== TG 22:5_36:3 ==

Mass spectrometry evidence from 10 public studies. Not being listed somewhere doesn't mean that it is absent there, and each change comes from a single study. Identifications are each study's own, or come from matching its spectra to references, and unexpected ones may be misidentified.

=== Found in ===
  blood plasma (Homo sapiens) | 2 studies
  liver (Mus musculus) | 2 studies
  blood serum (Homo sapiens) | 1 study
  MCF-7 cells (Homo sapiens) | 1 study
  T-47D cells (Homo sapiens) | 1 study
  A549 cells (Homo sapiens) | 1 study
  T3M4 cells (Homo sapiens) | 1 study
  liver tumor (Mus musculus) | 1 study

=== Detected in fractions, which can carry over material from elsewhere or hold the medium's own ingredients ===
  SH-SY5Y cells, endolysosomes (Homo sapiens) | 1 study

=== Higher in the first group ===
  doxycycline vs no doxycycline, luciferase construct [human A549 lung cancer cells with doxycycline-inducible NRF2 shRNA and rescue construct]: 1.6× (n=4)
  TLR2 ligand (48 h) vs no ligand, both preloaded with acetylated LDL [bone marrow-derived macrophages from male C57BL/6J mice]: 1.8× (n=4)
  TLR3 ligand (48 h) vs no ligand, both preloaded with acetylated LDL [bone marrow-derived macrophages from male C57BL/6J mice]: 5× (n=4)
  TLR4 ligand (48 h) vs no ligand, both preloaded with acetylated LDL [bone marrow-derived macrophages from male C57BL/6J mice]: 6.7× (n=4)
  TLR7 ligand (48 h) vs no ligand, both preloaded with acetylated LDL [bone marrow-derived macrophages from male C57BL/6J mice]: 6.8× (n=4)
  TLR9 ligand (48 h) vs no ligand, both preloaded with acetylated LDL [bone marrow-derived macrophages from male C57BL/6J mice]: 1.7× (n=4)
  TLR3 ligand (48 h) vs untreated [bone marrow-derived macrophages differentiated in culture from C57BL/6J mice]: 18× (n=4)
  TLR4 ligand (48 h) vs untreated [bone marrow-derived macrophages differentiated in culture from C57BL/6J mice]: 3.4× (n=4)
  high fat diet vs control diet, both PBS injected [liver of adult male C57BL/6N mice]: 5.2× (n=4)
  giredestrant (1 nM, 7 days) vs DMSO [human MCF-7 breast cancer cells]: 3.1× (n=4)
  palbociclib (200 nM, 7 days) vs DMSO [human MCF-7 breast cancer cells]: 1.9× (n=4)
  giredestrant plus palbociclib (7 days) vs DMSO [human MCF-7 breast cancer cells]: 11× (n=4)